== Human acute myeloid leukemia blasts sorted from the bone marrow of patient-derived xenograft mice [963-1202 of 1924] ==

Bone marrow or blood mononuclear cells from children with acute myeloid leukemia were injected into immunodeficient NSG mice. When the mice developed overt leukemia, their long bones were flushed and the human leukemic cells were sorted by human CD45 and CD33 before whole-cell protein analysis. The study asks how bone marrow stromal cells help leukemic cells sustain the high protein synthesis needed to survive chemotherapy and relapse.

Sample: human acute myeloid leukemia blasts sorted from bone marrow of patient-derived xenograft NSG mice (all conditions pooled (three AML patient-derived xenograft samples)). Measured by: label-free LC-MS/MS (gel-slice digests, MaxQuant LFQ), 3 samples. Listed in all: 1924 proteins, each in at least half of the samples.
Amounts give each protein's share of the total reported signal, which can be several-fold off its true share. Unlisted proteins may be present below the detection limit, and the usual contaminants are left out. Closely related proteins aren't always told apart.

rank	gene	protein	share (ppm)
963	STAT5A	Signal transducer and activator of transcription 5A	160
964	SNRNP200	U5 small nuclear ribonucleoprotein 200 kDa helicase	160
965	TMEM43	Transmembrane protein 43	160
966	SLC25A24	Mitochondrial adenyl nucleotide antiporter SLC25A24	160
967	GALK1	Galactokinase	160
968	Sf3a3	Splicing factor 3A subunit 3	160
969	RPL37A/RPL37AP8	Large ribosomal subunit protein eL43	160
970	GNS	N-acetylglucosamine-6-sulfatase	160
971	SERPINB8	Serpin B8	160
972	SLC44A1	Choline transporter-like protein 1	160
973	EIF1	Eukaryotic translation initiation factor 1	160
974	IFT25	Intraflagellar transport protein 25 homolog	160
975	FBL	rRNA 2'-O-methyltransferase fibrillarin	160
976	NMT1	Glycylpeptide N-tetradecanoyltransferase 1	160
977	NME3	Nucleoside diphosphate kinase 3	160
978	IARS1	Isoleucine--tRNA ligase, cytoplasmic	160
979	AIP	AH receptor-interacting protein	160
980	COX7A2L	Cytochrome c oxidase subunit 7A2-like, mitochondrial	160
981	SEC23B	Protein transport protein Sec23B	160
982	Sec61a1	Protein transport protein Sec61 subunit alpha isoform 1	160
983	SDHB	Succinate dehydrogenase [ubiquinone] iron-sulfur subunit, mitochondrial	160
984	AGK	Acylglycerol kinase, mitochondrial	160
985	FIS1	Mitochondrial fission 1 protein	160
986	PRKAR1A	cAMP-dependent protein kinase type I-alpha regulatory subunit	160
987	GET3	ATPase GET3	150
988	GFUS	GDP-L-fucose synthase	150
989	RPIA	Ribose-5-phosphate isomerase	150
990	LMNB2	Lamin-B2	150
991	NIT2	Omega-amidase NIT2	150
992	Ube2k	Ubiquitin-conjugating enzyme E2 K	150
993	RCSD1	CapZ-interacting protein	150
994	GLG1	Golgi apparatus protein 1	150
995	SEPTIN9	Septin-9	150
996	Celf2	CUGBP Elav-like family member 2	150
997	CISD2	CDGSH iron-sulfur domain-containing protein 2	150
998	TYROBP	TYRO protein tyrosine kinase-binding protein	150
999	SPART	Spartin	150
1000	CTSB	Cathepsin B	150
1001	SMC3	Structural maintenance of chromosomes protein 3	150
1002	MAPK1	Mitogen-activated protein kinase 1	150
1003	ADSS2	Adenylosuccinate synthetase isozyme 2	150
1004	SSRP1	FACT complex subunit SSRP1	150
1005	NCF2	Neutrophil cytosol factor 2	150
1006	DDX1	ATP-dependent RNA helicase DDX1	150
1007	MAPKAPK3	MAP kinase-activated protein kinase 3	150
1008	SARNP	SAP domain-containing ribonucleoprotein	150
1009	GMIP	GEM-interacting protein	150
1010	AK3	GTP:AMP phosphotransferase AK3, mitochondrial	150
1011	RO60	RNA-binding protein RO60	150
1012	HDHD2	Haloacid dehalogenase-like hydrolase domain-containing protein 2	150
1013	SAFB	Scaffold attachment factor B1	150
1014	RAP2C	Ras-related protein Rap-2c	150
1015	GBE1	1,4-alpha-glucan-branching enzyme	150
1016	CA2	Carbonic anhydrase 2	150
1017	SLK	STE20-like serine/threonine-protein kinase	150
1018	UBA2	SUMO-activating enzyme subunit 2	150
1019	MANBA	Beta-mannosidase	150
1020	MAP4	Microtubule-associated protein 4	150
1021	SAP18	Histone deacetylase complex subunit SAP18	150
1022	PPP1R7	Protein phosphatase 1 regulatory subunit 7	150
1023	PSMD13	26S proteasome non-ATPase regulatory subunit 13	150
1024	NDUFS3	NADH dehydrogenase [ubiquinone] iron-sulfur protein 3, mitochondrial	150
1025	DCK	Deoxycytidine kinase	150
1026	PSMB5	Proteasome subunit beta type-5	150
1027	Skp1	S-phase kinase-associated protein 1	150
1028	Psmd7	26S proteasome non-ATPase regulatory subunit 7	150
1029	Eif3e	Eukaryotic translation initiation factor 3 subunit E	150
1030	FNBP1	Formin-binding protein 1	150
1031	STX7	Syntaxin-7	150
1032	STK4	Serine/threonine-protein kinase 4	150
1033	LUC7L2/LUC7L	Putative RNA-binding protein Luc7-like 2	150
1034	NAGK	N-acetyl-D-glucosamine kinase	150
1035	SMC4	Structural maintenance of chromosomes protein 4	150
1036	UQCRB	Cytochrome b-c1 complex subunit 7	140
1037	Ube2m	NEDD8-conjugating enzyme Ubc12	140
1038	PSMD3	26S proteasome non-ATPase regulatory subunit 3	140
1039	GGCT	Gamma-glutamylcyclotransferase	140
1040	CD47	Leukocyte surface antigen CD47	140
1041	SRSF10	Serine/arginine-rich splicing factor 10	140
1042	SUCLG1	Succinate--CoA ligase [ADP/GDP-forming] subunit alpha, mitochondrial	140
1043	EIF3M	Eukaryotic translation initiation factor 3 subunit M	140
1044	ADK	Adenosine kinase	140
1045	PML	Protein PML	140
1046	PRDX4	Peroxiredoxin-4	140
1047	BCAP31	B-cell receptor-associated protein 31	140
1048	GSPT1	Eukaryotic peptide chain release factor GTP-binding subunit ERF3A	140
1049	PLEC	Plectin	140
1050	Psmc1	26S proteasome regulatory subunit 4	140
1051	DDAH2	Putative hydrolase DDAH2	140
1052	EEA1	Early endosome antigen 1	140
1053	RNASE2	Non-secretory ribonuclease	140
1054	MSRA	Mitochondrial peptide methionine sulfoxide reductase	140
1055	IRF2BP2	Interferon regulatory factor 2-binding protein 2	140
1056	DDX39A	ATP-dependent RNA helicase DDX39A	140
1057	IVD	Isovaleryl-CoA dehydrogenase, mitochondrial	140
1058	ECI1	Enoyl-CoA delta isomerase 1, mitochondrial	140
1059	ABHD10	Palmitoyl-protein thioesterase ABHD10, mitochondrial	140
1060	STAT1	Signal transducer and activator of transcription 1-alpha/beta	140
1061	TCERG1	Transcription elongation regulator 1	140
1062	PRKCD	Protein kinase C delta type	140
1063	SRRT	Serrate RNA effector molecule homolog	140
1064	XRN2	5'-3' exoribonuclease 2	140
1065	Edf1	Endothelial differentiation-related factor 1	140
1066	HCFC1	Host cell factor 1	140
1067	SACM1L	Phosphatidylinositol-3-phosphatase SAC1	140
1068	NCSTN	Nicastrin	140
1069	FCER1G	High affinity immunoglobulin epsilon receptor subunit gamma	140
1070	SFXN3	Sideroflexin-3	140
1071	Bub3	Mitotic checkpoint protein BUB3	140
1072	RAD50	DNA repair protein RAD50	140
1073	LETM1	Mitochondrial proton/calcium exchanger protein	140
1074	TYMP	Thymidine phosphorylase	140
1075	BACC1	BPTF-associated chromatin complex component 1	140
1076	Tmed2	Transmembrane emp24 domain-containing protein 2	140
1077	PGRMC2	Membrane-associated progesterone receptor component 2	140
1078	PSMD8	26S proteasome non-ATPase regulatory subunit 8	140
1079	BCLAF1	Bcl-2-associated transcription factor 1	140
1080	DOCK2	Dedicator of cytokinesis protein 2	140
1081	CYCS	Cytochrome c	140
1082	HLA-DQB1	HLA class II histocompatibility antigen, DQ beta 1 chain	140
1083	MRPL47	Large ribosomal subunit protein uL29m	140
1084	Nras	GTPase NRas	130
1085	CSE1L	Exportin-2	130
1086	TOLLIP	Toll-interacting protein	130
1087	ELOB	Elongin-B	130
1088	ARPC5L	Actin-related protein 2/3 complex subunit 5-like protein	130
1089	SH3KBP1	SH3 domain-containing kinase-binding protein 1	130
1090	MCCC1	Methylcrotonoyl-CoA carboxylase subunit alpha, mitochondrial	130
1091	DNAJA1	DnaJ homolog subfamily A member 1	130
1092	ERMP1	Endoplasmic reticulum metallopeptidase 1	130
1093	COX7A2	Cytochrome c oxidase subunit 7A2, mitochondrial	130
1094	ACSL1	Long-chain-fatty-acid--CoA ligase 1	130
1095	REEP5	Receptor expression-enhancing protein 5	130
1096	GNAI3	Guanine nucleotide-binding protein G(i) subunit alpha-3	130
1097	DNPEP	Aspartyl aminopeptidase	130
1098	MTA2	Metastasis-associated protein MTA2	130
1099	NUCB2	Nucleobindin-2	130
1100	SUN2	SUN domain-containing protein 2	130
1101	VPS25	Vacuolar protein-sorting-associated protein 25	130
1102	RBM25	RNA-binding protein 25	130
1103	AHSA1	Activator of 90 kDa heat shock protein ATPase homolog 1	130
1104	FKBP4	Peptidyl-prolyl cis-trans isomerase FKBP4	130
1105	ARHGEF2	Rho guanine nucleotide exchange factor 2	130
1106	RAB18	Ras-related protein Rab-18	130
1107	DLAT	Dihydrolipoyllysine-residue acetyltransferase component of pyruvate dehydrogenase complex, mitochondrial	130
1108	GLIPR2	Golgi-associated plant pathogenesis-related protein 1	130
1109	CPT2	Carnitine O-palmitoyltransferase 2, mitochondrial	130
1110	PRDX2	Peroxiredoxin-2	130
1111	PFKP	ATP-dependent 6-phosphofructokinase, platelet type	130
1112	METAP2	Methionine aminopeptidase 2	130
1113	PDCD5	Programmed cell death protein 5	130
1114	CBFB	Core-binding factor subunit beta	130
1115	SPTBN1	Spectrin beta chain, non-erythrocytic 1	130
1116	Lsm3	U6 snRNA-associated Sm-like protein LSm3	130
1117	CSNK2A1/CSNK2A3	Casein kinase II subunit alpha	130
1118	DUSP23	Dual specificity protein phosphatase 23	130
1119	Etf1	Eukaryotic peptide chain release factor subunit 1	130
1120	DGLUCY	D-glutamate cyclase, mitochondrial	130
1121	NFKB1	Nuclear factor NF-kappa-B p105 subunit	130
1122	MACF1	Microtubule-actin cross-linking factor 1, isoforms 1/2/3/4/5	120
1123	ATP2B4	Plasma membrane calcium-transporting ATPase 4	120
1124	NT5C	5'(3')-deoxyribonucleotidase, cytosolic type	120
1125	RECQL	ATP-dependent DNA helicase Q1	120
1126	UBA6	Ubiquitin-like modifier-activating enzyme 6	120
1127	DCTPP1	dCTP pyrophosphatase 1	120
1128	INPP5D	Phosphatidylinositol 3,4,5-trisphosphate 5-phosphatase 1	120
1129	PLPBP	Pyridoxal phosphate homeostasis protein	120
1130	Tmbim6	Bax inhibitor 1	120
1131	ADPGK	ADP-dependent glucokinase	120
1132	CHMP6	Charged multivesicular body protein 6	120
1133	LARS1	Leucine--tRNA ligase, cytoplasmic	120
1134	ACAT2	Acetyl-CoA acetyltransferase, cytosolic	120
1135	DNM1L	Dynamin-1-like protein	120
1136	MYO1G	Unconventional myosin-Ig	120
1137	Bzw1	eIF5-mimic protein 2	120
1138	NDUFB9	NADH dehydrogenase [ubiquinone] 1 beta subcomplex subunit 9	120
1139	ATP5F1D	ATP synthase F(1) complex subunit delta, mitochondrial	120
1140	NRM	Nurim	120
1141	LRRC47	Leucine-rich repeat-containing protein 47	120
1142	DNM2	Dynamin-2	120
1143	SCAMP1	Secretory carrier-associated membrane protein 1	120
1144	HEBP1	Heme-binding protein 1	120
1145	HTATSF1	17S U2 SnRNP complex component HTATSF1	120
1146	TOP1	DNA topoisomerase 1	120
1147	RAB44	Ras-related protein Rab-44	120
1148	TBCB	Tubulin-folding cofactor B	120
1149	SEC23IP	SEC23-interacting protein	120
1150	CRKL	Crk-like protein	120
1151	FXR1	RNA-binding protein FXR1	120
1152	CLNS1A	Methylosome subunit pICln	120
1153	COMMD2	COMM domain-containing protein 2	120
1154	VPS4B	Vacuolar protein sorting-associated protein 4B	120
1155	LYN	Tyrosine-protein kinase Lyn	120
1156	MCTS1/MCTS2	Malignant T-cell-amplified sequence 1	120
1157	USP7	Ubiquitin carboxyl-terminal hydrolase 7	120
1158	TMED7	Transmembrane emp24 domain-containing protein 7	120
1159	UNC13D	Protein unc-13 homolog D	120
1160	EDC4	Enhancer of mRNA-decapping protein 4	120
1161	GARS1	Glycine--tRNA ligase	120
1162	SMARCC1	SWI/SNF complex subunit SMARCC1	120
1163	Drap1	Dr1-associated corepressor	120
1164	Mbnl1/Mbnl2	Muscleblind-like protein 1	120
1165	FKBP15	FK506-binding protein 15	120
1166	IDH3B	Isocitrate dehydrogenase [NAD] subunit beta, mitochondrial	120
1167	DSP	Desmoplakin	120
1168	EPS15	Epidermal growth factor receptor substrate 15	120
1169	EPB41L2	Band 4.1-like protein 2	120
1170	VPS13C	Intermembrane lipid transfer protein VPS13C	120
1171	GGH	Gamma-glutamyl hydrolase	120
1172	Hmgb3	High mobility group protein B3	120
1173	COPB1	Coatomer subunit beta	120
1174	PLCB2	1-phosphatidylinositol 4,5-bisphosphate phosphodiesterase beta-2	120
1175	CORO1B	Coronin-1B	120
1176	PECAM1	Platelet endothelial cell adhesion molecule	120
1177	NAA50	N-alpha-acetyltransferase 50	120
1178	PIN1	Peptidyl-prolyl cis-trans isomerase NIMA-interacting 1	120
1179	Wdr82	WD repeat-containing protein 82	120
1180	EIF5	Eukaryotic translation initiation factor 5	120
1181	Rab5b	Ras-related protein Rab-5B	120
1182	SEC23A	Protein transport protein Sec23A	120
1183	RALA	Ras-related protein Ral-A	120
1184	Csk	Tyrosine-protein kinase CSK	110
1185	ATAD3A	ATPase family AAA domain-containing protein 3A	110
1186	GTF2I	General transcription factor II-I	110
1187	DKC1	H/ACA ribonucleoprotein complex subunit DKC1	110
1188	NDUFA6	NADH dehydrogenase [ubiquinone] 1 alpha subcomplex subunit 6	110
1189	PPP3CA	Protein phosphatase 3 catalytic subunit alpha	110
1190	CCAR1	Cell division cycle and apoptosis regulator protein 1	110
1191	Idh3g	Isocitrate dehydrogenase [NAD] subunit gamma 1, mitochondrial	110
1192	PSMD11	26S proteasome non-ATPase regulatory subunit 11	110
1193	OGDH	2-oxoglutarate dehydrogenase complex component E1	110
1194	HVCN1	Voltage-gated hydrogen channel 1	110
1195	SCAMP3	Secretory carrier-associated membrane protein 3	110
1196	ACIN1	Apoptotic chromatin condensation inducer in the nucleus	110
1197	SPTAN1	Spectrin alpha chain, non-erythrocytic 1	110
1198	FARSB	Phenylalanine--tRNA ligase beta subunit	110
1199	COPG1	Coatomer subunit gamma-1	110
1200	CASP3	Caspase-3	110
1201	MT-ND5	NADH-ubiquinone oxidoreductase chain 5	110
1202	Dr1	Protein Dr1	110